## KCNAB2 Voltage-gated potassium channel subunit beta-2, Macaca mulatta

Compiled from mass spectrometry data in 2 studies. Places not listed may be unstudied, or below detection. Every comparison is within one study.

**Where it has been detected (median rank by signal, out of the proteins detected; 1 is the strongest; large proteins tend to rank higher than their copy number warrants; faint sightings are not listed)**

• dorsolateral prefrontal cortex | no. 210 of 1100 (1 study)
• supramarginal gyrus | no. 880 of 6200 (1 study)
• hippocampus | no. 870 of 5800 (1 study)
• primary visual cortex | no. 440 of 1200 (1 study)
• frontal pole | no. 1200 of 6000 (1 study)
• spleen | no. 2400 of 6400 (1 study)
• thymus | no. 4100 of 6800 (1 study)